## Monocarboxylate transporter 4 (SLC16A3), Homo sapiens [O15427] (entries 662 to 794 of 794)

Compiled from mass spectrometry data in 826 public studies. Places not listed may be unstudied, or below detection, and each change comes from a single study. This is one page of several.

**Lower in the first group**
- human bone marrow-derived mesenchymal stromal cells expanded in culture; adipogenic differentiation (14 days) vs undifferentiated: 1.5× (n=5)
- human BT-549 breast cancer cells vs human MCF-10A breast epithelial cells; BT-549 triple-negative breast cancer cells vs non-tumorigenic MCF-10A cells: 42× (n=9)
- normal human dermal fibroblasts cultured in vitro; conversion into adipocyte-like cells vs non-converted fibroblasts: 2.9× (n=6)
- human EW-7 Ewing sarcoma cells with doxycycline-inducible EWSR1-FLI1 shRNA; doxycycline-induced EWSR1-FLI1 knockdown vs untreated: 1.5× (n=3)
- human Hep3B hepatoma cells with endogenous PNPLA3 (HiBiT-tagged); PNPLA3-I148M vs wild-type PNPLA3: 1.6× (n=8)
- human Hep3B hepatoma cells with endogenous PNPLA3 (HiBiT-tagged); PNPLA3-I148M vs wild-type PNPLA3, both treated with oleic acid for 16 h: 1.5× (n=8)
- human HT-29 colorectal adenocarcinoma cells; 25 µM mitragynine (24 h) vs DMSO vehicle: 1.9× (n=5)
- H9 human embryonic stem cells differentiating into induced neurons by NGN2 induction; day 6 vs day 0 of neuronal differentiation: 1.9× (n=2)
- H9 human embryonic stem cells differentiating into induced neurons by NGN2 induction; day 8 vs day 0 of neuronal differentiation: 2.5× (n=2)
- H9 human embryonic stem cells differentiating into induced neurons by NGN2 induction; day 10 vs day 0 of neuronal differentiation: 2.6× (n=2)
- H9 human embryonic stem cells differentiating into induced neurons by NGN2 induction; day 12 vs day 0 of neuronal differentiation: 2.5× (n=2)
- human induced pluripotent stem cells 201B7 vs human dermal fibroblasts HDF1388 in culture; iPSC 201B7 vs parental dermal fibroblasts: 10× (n=3)
- human induced pluripotent stem cells differentiated into keratinocytes in culture; passage 0 vs day 17 of differentiation: 3.9× (n=5)
- human iPSC-derived (KOLF2.1J) neurons differentiated for 21 days; HSV-1 (MOI 1, 5 days) vs mock infection: 4.7× (n=3)
- human K029A melanoma cells; chronic BRAF-inhibitor resistant vs parental, both DMSO-treated: 1.8× (n=3)
- kidney organoids differentiated from human induced pluripotent stem cells; day 34 vs day 22 of differentiation: 4.5× (n=3)
- immortalized human KM155C25 skeletal muscle satellite cells; differentiation day 2 (48 h) vs proliferating myoblasts (day -1): 1.7× (n=3)
- immortalized human KM155C25 skeletal muscle satellite cells; differentiation day 3 (72 h) vs proliferating myoblasts (day -1): 1.9× (n=3)
- immortalized human KM155C25 skeletal muscle satellite cells; differentiation day 4 (96 h) vs proliferating myoblasts (day -1): 1.9× (n=3)
- fresh-frozen tumour tissue from patients with liver or bile duct cancers; hepatocellular carcinoma vs intrahepatic cholangiocarcinoma on normal liver: 86× (n=6)
- early-stage non-small cell lung cancer tumours; large cell neuroendocrine carcinoma vs adenocarcinoma: 1.3× (n=10)
- human MDA-MB-231 triple-negative breast cancer cells; radioresistant vs parental (radiosensitive): 1.9× (n=3)
- surface proteins of human monocyte-derived macrophages differentiated in culture from CD14+ blood monocytes; interferon gamma (M1 polarisation) vs M-CSF-only control: 1.8× (n=2)
- human MRC-5 lung fibroblast cells; baicalein vs control, both stimulated with TGF-β1: 2.2× (n=3)
- primary human myotubes differentiated in culture from skeletal muscle myoblasts in serum-free medium; IGF1 supplementation vs none, day 9 of differentiation: 1.6× (n=4)
- primary human myotubes differentiated in culture from skeletal muscle myoblasts in serum-free medium; IGF1 supplementation vs none, day 10 of differentiation: 1.6× (n=4)
- primary human myotubes differentiated in culture from skeletal muscle myoblasts in serum-free medium; day 10 vs day 1 of differentiation, without IGF1: 2.7× (n=4)
- primary human myotubes differentiated in culture from skeletal muscle myoblasts in serum-free medium; day 10 vs day 1 of differentiation, with IGF1: 3.5× (n=4)
- human OMM2.5 uveal melanoma cells expressing Cas9 with a doxycycline-inducible CDS2 sgRNA; doxycycline-induced CDS2 knockout vs DMSO vehicle: 2.4× (n=3)
- human PaTu-8902 pancreatic cancer cells; 5 uM brequinar (7 days) vs DMSO: 1.6× (n=3)
- human PC-3 prostate cancer cells; long-term zinc treatment vs untreated: 2.1× (n=3)
- human induced pluripotent stem cell-derived retinal pigment epithelium monolayers; 12 h after enzymatic dissociation vs undissociated monolayer: 1.7× (n=3)
- human induced pluripotent stem cell-derived retinal pigment epithelium monolayers; 48 h after enzymatic dissociation vs undissociated monolayer: 2.1× (n=3)
- in vitro differentiated human SGBS adipocytes; 10 µM TBBPS vs DMSO (4 days): 2.1× (n=4)
- in vitro differentiated human SGBS adipocytes; rosiglitazone vs DMSO (8 days): 2× (n=3)
- in vitro differentiated human SGBS adipocytes; 10 µM TBBPS vs DMSO (8 days): 2.4× (n=4)
- in vitro differentiated human SGBS adipocytes; 10 µM TCBPA vs DMSO (8 days): 1.6× (n=4)
- in vitro differentiated human SGBS adipocytes; 10 µM TCBPS vs DMSO (8 days): 1.7× (n=4)
- human SH-SY5Y neuroblastoma cells; differentiation for 10 days vs undifferentiated, wild type: 2.1× (n=3)
- human SK-N-BE2 neuroblastoma cells; VZV infection (22 h) vs uninfected: quantified only in uninfected (n=4)
- human SK-N-BE2 neuroblastoma cells; VZV infection (30 h) vs uninfected: quantified only in uninfected (n=4)
- sputum of adults and adolescents; primary ciliary dyskinesia vs cystic fibrosis before therapy: 1.6× (n=29)
- human SW620 colorectal adenocarcinoma cells; Pladienolide B (1.5 nM, 48 h) vs untreated: 1.3× (n=3)
- human U1 promonocytic cells latently infected with HIV-1; DON vs untreated: 1.3× (n=3)
- human U1 promonocytic cells latently infected with HIV-1; DON plus prostratin vs untreated: 1.4× (n=3)

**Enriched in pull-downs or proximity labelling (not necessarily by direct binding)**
- lipid pull-downs from human A549 cells fed with photoactivatable clickable sphingosine; UV-crosslinked biotinylated lipid pull-down (light channel) vs non-irradiated control: 6.4× (n=3)
- lipid pull-downs from human A549 cells fed with photoactivatable clickable sphingosine; UV-crosslinked biotinylated lipid pull-down (heavy channel) vs non-irradiated control: 5.9× (n=3)
- anti-HA pull-downs from human A549 cells expressing HA-tagged viral proteins; HA-SARS-CoV-2 NSP6 pull-down vs control pull-down: 11× (n=4)
- streptavidin pull-downs of biotinylated proteins from CD9-knockout human A549 lung epithelial cells; CD9-TurboID vs cytosolic TurboID, 30 min biotin: quantified only in CD9 uninfected 30 min (n=3)
- streptavidin pull-downs of biotinylated proteins from CD9-knockout human A549 lung epithelial cells; CD9-TurboID vs cytosolic TurboID, 60 min biotin: quantified only in CD9 uninfected 60 min (n=3)
- streptavidin pull-downs of biotinylated proteins from CD9-knockout human A549 lung epithelial cells; CD9-TurboID vs cytosolic TurboID, 240 min biotin: quantified only in CD9 uninfected 240 min (n=3)
- anti-FLAG pull-downs from human AC16 cardiomyocytes; FLAG-PLIN5 pull-down vs FLAG-β-Gal pull-down: 5.3× (n=3)
- anti-FLAG pull-downs from human AC16 cardiomyocytes; FLAG-PLIN5(Δ461-463) pull-down vs FLAG-β-Gal pull-down: 2.8× (n=3)
- streptavidin pull-downs of surface proximity-biotinylated proteins from human BLM melanoma cells; anti-PD-L1 proximity biotinylation pull-down vs IgG1 isotype control: 4.6× (n=3)
- streptavidin pull-downs from human cells expressing MyrPalm-BirA*; biotin vs no biotin in MyrPalm-BirA* cells: 9.7× (n=4)
- streptavidin pull-downs from sucrose-gradient fractions of human cells expressing MyrPalm-BirA*; biotin vs no biotin in MyrPalm-BirA* cells: 9.2× (n=3)
- streptavidin pull-downs from sucrose-gradient fractions of human cells expressing MyrPalm-BirA* vs streptavidin pull-downs from sucrose-gradient fractions of human cells expressing BirA*; MyrPalm-BirA* with biotin vs non-targeted BirA*: quantified only in MyrPalm plus biotin (n=2)
- streptavidin pull-downs of biotinylated proteins from fixed human cultured cells; 45S rRNA FISH+ labeling vs control: 3.4× (n=3)
- neutravidin pull-downs of clicked probe-labeled proteins from human epithelial cancer cells; x-alk-IAA probe with UV vs DMSO vehicle: quantified only in x-alk-IAA UV (n=4)
- neutravidin pull-downs of clicked probe-labeled proteins from human epithelial cancer cells; x-alk-IAA probe with UV vs without UV: 7.7× (n=4)
- anti-V5 nanobody pull-downs from Toxoplasma gondii ME49-infected human foreskin fibroblasts; V5-MOSPD2 pull-down vs untagged control pull-down: quantified only in V5-MOSPD2 bait (n=2)
- anti-HA pull-downs from human glioblastoma cells; CD47 pull-down vs control vector: 4.5× (n=3)
- anti-FLAG pull-downs from human HaCaT keratinocytes expressing FLAG-tagged dengue virus envelope protein; wild-type envelope pull-down vs control pull-down: 5× (n=3)
- anti-FLAG pull-downs from human HaCaT keratinocytes expressing FLAG-tagged dengue virus envelope protein; E273T envelope pull-down vs control pull-down: 8.2× (n=3)
- pull-downs of SFB-tagged proteins from human HEK293T cells; SFB-FAM134B pull-down vs SFB-empty pull-down, both with non-targeting siRNA: 8.8× (n=3)
- anti-HA pull-downs from human HepG2-NTCP cells transfected with empty vector or HA-tagged hepatitis B virus core protein; HBc-HA pull-down vs empty vector control pull-down: 2.3× (n=3)
- anti-FLAG pull-downs from human Huh7 cells expressing FLAG-tagged dengue virus envelope protein; wild-type envelope pull-down vs control pull-down: 10× (n=3)
- anti-FLAG pull-downs from human Huh7 cells expressing FLAG-tagged dengue virus envelope protein; E273T envelope pull-down vs control pull-down: 13× (n=3)
- GFP-Trap pull-downs from lentivirally transduced human HUVECs; mEGFP-SEC22B pull-down vs mEGFP alone pull-down: 12× (n=3)
- acyl-biotin exchange pull-downs from human umbilical vein endothelial cells (HUVEC); hydroxylamine-treated vs no-hydroxylamine control, oleic acid-treated cells: quantified only in OA +HA (n=2)
- anti-MFN2 immunoprecipitations from human MShef11 embryonic stem cells vs anti-IgG control immunoprecipitations from human MShef11 embryonic stem cells; MFN2 pull-down vs IgG control pull-down, in wild-type cells: 3.3× (n=3)
- streptavidin pull-downs from human MV4-11 cells; XO44 probe vs DMSO without probe: 24× (n=2)
- XO44 probe pull-downs from human MV4-11 cells; 1 µM XO44 probe vs no probe (DMSO only): 5.4× (n=2)
- streptavidin pull-downs of newly synthesized extracellular matrix proteins from human NCI-H358 lung carcinoma cells grown in decellularized rat lung scaffolds; Ac4GalNAz-labelled pull-down vs vehicle (DMSO) pull-down: quantified only in scaffold Ac4GalNAz (n=3)
- streptavidin pull-downs from human cells with doxycycline-induced NRAS Q61R expression after 14 days of senescence induction; 673A-Ald probe pull-down vs DMSO no-probe control: 13× (n=4)
- streptavidin pull-downs from human RPE1 cells; XO44 probe vs DMSO without probe: 8× (n=2)
- streptavidin-enriched proteins from human SJSA-1 cells photo-crosslinked with clickable probes; probe 1 vs Navtemadlin alone without probe: quantified only in Probe 1 (n=4)
- streptavidin-enriched proteins from human SJSA-1 cells photo-crosslinked with clickable probes; probe 2 vs Navtemadlin alone without probe: quantified only in Probe 2 (n=4)
- streptavidin-type (NeutrAvidin) enrichment of probe-labelled proteins from human SJSA-1 cells; OB-b3 probe vs parent compound OB-b alone: quantified only in probe (n=4)
- NeutrAvidin pull-downs from polarized human T84 cell monolayers on transwell inserts; basolateral biotinylated pull-down vs non-biotinylated background: 7.2× (n=4)
- anti-GFP pull-downs from human THP-1 monocytic cells; hnRNPM-GFP pull-down vs GFP alone: quantified only in hnRNPM-GFP (n=4)

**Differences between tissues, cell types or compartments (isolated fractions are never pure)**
- Homo sapiens; blood outgrowth endothelial cells vs umbilical vein endothelial cells, both untreated: 3× higher (n=3)
- Homo sapiens cardiac progenitor cells extracellular vesicles; P1 subpopulation vs unfractionated bulk sEVs: 2.4× higher (n=4)
- small extracellular vesicles from human cardiac progenitor cell cultures, SEC-separated; P1 vs P2 subpopulation: 2.8× higher (n=4)
- Homo sapiens CD4+ T cells; membrane/organelle fraction vs cytosol, resting cells: 3.3× higher (n=3)
- cortical brain tissue of healthy adult humans; isolated cerebral vessels vs bulk cortical tissue: 28× higher (n=4)
- Homo sapiens; fibroblasts vs embryonic stem cells: 15× higher (n=3)
- Homo sapiens; fibroblasts vs iPSCs: 23× higher (n=3)
- Homo sapiens; foreskin fibroblasts vs H9 embryonic stem cells: 7× higher (n=3)
- Homo sapiens; foreskin fibroblasts vs HS980 embryonic stem cells: 9.5× higher (n=3)
- Homo sapiens foreskin fibroblasts; nuclear vs cytoplasmic fraction, mock-infected: 1.9× higher (n=3)
- Homo sapiens HBMEC/ciB cells; plasma membrane vs crude membrane in HBMEC/ciB cells: 2× higher (n=3)
- Homo sapiens plasma membrane; HBMEC/ciB vs hCMEC/D3 plasma membrane: 1.5× lower (n=3)
- Homo sapiens hCMEC/D3 cells; plasma membrane vs crude membrane in hCMEC/D3 cells: 1.9× higher (n=3)
- Homo sapiens; immortalized HCMEC/D3 cells vs primary HBMVEC: 1.8× higher (n=3)
- Homo sapiens; HCT116 vs HCT15 cells, both with BSA vehicle: 11× higher (n=6)
- Homo sapiens; hepatic stellate cells vs hepatocytes: quantified only in Stellate cells (n=3)
- Homo sapiens; HepG2 cells vs PH5CH hepatocytes: 2.3× higher (n=3)
- extracellular vesicles from human MDA-MB-231 breast cancer cells; MoVes vs small EVs: 2.2× higher (n=3)
- serum-free conditioned medium of human MRC5 lung fibroblasts; extracellular vesicle fraction vs soluble factor fraction: 79× higher (n=5)
- Homo sapiens; RKO cells vs iPSCs: 12× higher (n=3)
- Homo sapiens skeletal muscle; type II vs type I fibers, before training: 2× higher (n=12)
- Homo sapiens skeletal muscle; type II vs type I fibers, before training: 1.8× higher (n=12)
- human SW480 colorectal cancer cells; small extracellular vesicles vs cell lysate: 32× higher (n=3)
- human SW480 colorectal cancer cells; large extracellular vesicles vs cell lysate: 36× higher (n=3)
- human SW480 colorectal cancer cells; small membrane-bound remnants vs cell lysate: 14× higher (n=3)
- human SW620 colorectal cancer cells; small extracellular vesicles vs cell lysate: 19× higher (n=3)
- human SW620 colorectal cancer cells; large extracellular vesicles vs cell lysate: 18× higher (n=3)
- human SW620 colorectal cancer cells; small membrane-bound remnants vs cell lysate: 6.6× higher (n=3)
- Homo sapiens; fibroblast-like synoviocytes vs mesenchymal stromal cells: 2.8× lower (n=5)
- Homo sapiens trophectoderm stem cells; extracellular vesicles vs whole cell lysate: 11× higher (n=6)
- Homo sapiens; type 2 vs type 1 fibres, before training: 2× higher (n=5)

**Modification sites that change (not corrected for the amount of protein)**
- K428 ubiquitination (GlyGly on lysine) (O15427): human HepG2 cells stably transduced with lentivirus; serpinc1 overexpression vs control lentivirus: 4.1× higher (n=3)
- K431 GlyGly(K) remnant of ubiquitin and ISG15 conjugation (O15427): lipid droplets isolated from oleic acid-treated, Mycobacterium tuberculosis-infected human THP-1 macrophages; ISG15 knockdown vs control: 2× higher (n=3)
- K448 acetylation (O15427): human HAP1 cells; HDAC3 knockout with catalytically inactive HDAC3 vs wild type: 1.4× higher (n=3)
- S436 phosphorylation (O15427): human 5637 bladder cancer cells; hypoxia and glucose deprivation vs normoxia and glucose-replete: 3× higher (n=3)
- S436 phosphorylation (O15427): human 59M ovarian cancer cells; CT45 siRNA vs control siRNA, untreated: 2.6× lower (n=4)
- S436 phosphorylation (O15427): human HaCaT cells; 10% serum (10 min) vs untreated: 1.9× lower (n=4)
- S436 phosphorylation (O15427): mononuclear cells from acute myeloid leukemia patient blood, snap-frozen; overnight delay vs direct processing, both snap-frozen: 5.3× higher (n=2)
- S436 phosphorylation (O15427): human MIA PaCa-2 cells; 10% serum (10 min) vs untreated: 1.6× lower (n=4)
- S436 phosphorylation (O15427): human OVCAR5 ovarian cancer cells; cisplatin for 24 h vs untreated, V5-CT45 cells: 2.5× lower (n=4)
- S436 phosphorylation (O15427): human PANC-1 pancreatic carcinoma cells; vvDD-IL2 vaccinia virus infection vs mock: 1.6× lower (n=4)
- S436 phosphorylation (O15427): human retinal pigment epithelial cells; USP7 inhibitor (4 h) vs untreated: 1.6× higher (n=2)
- S436 phosphorylation (O15427): differentiated human SGBS adipocytes at day 12; 2 µM rosiglitazone vs solvent control: quantified only in solvent (n=4)
- S436 phosphorylation (O15427): differentiated human SGBS adipocytes at day 12 vs human SGBS preadipocytes; differentiated adipocytes (solvent) vs preadipocytes: 21× lower (n=4)
- S436 phosphorylation (O15427): human skin-derived mast cells cultured from skin; SCF (30 min) vs untreated: 2.1× lower (n=3)
- S436 phosphorylation (O15427): human skin-derived mast cells cultured from foreskin tissue; SCF (30 min) vs untreated: 2.1× lower (n=3)
- S436 phosphorylation (O15427): human T24 bladder cancer cells; hypoxia and glucose deprivation vs normoxia and glucose-replete: 7.5× higher (n=3)
- S436 phosphorylation (O15427): human U251 glioblastoma cells; 10 µM L41 (72 h) vs untreated: 1.6× lower (n=4)
- S464 phosphorylation (O15427): human foreskin fibroblast HFF-1 cells; monkeypox virus infection (24 h) vs mock: 2.9× higher (n=5)
- S464 phosphorylation (O15427): primary human monocyte-derived macrophages differentiated in vitro from blood CD14+ monocytes; M2a (M-CSF, then IL-4 and IL-13) vs M1 (GM-CSF, then LPS and IFN-γ): 2.8× lower (n=4)
- T460 phosphorylation (O15427): human foreskin fibroblast HFF-1 cells; monkeypox virus infection (24 h) vs mock: 2.4× higher (n=5)
- T460 phosphorylation (O15427): human U251 glioblastoma cells; 10 µM ALGERNON (72 h) vs untreated: 1.5× lower (n=4)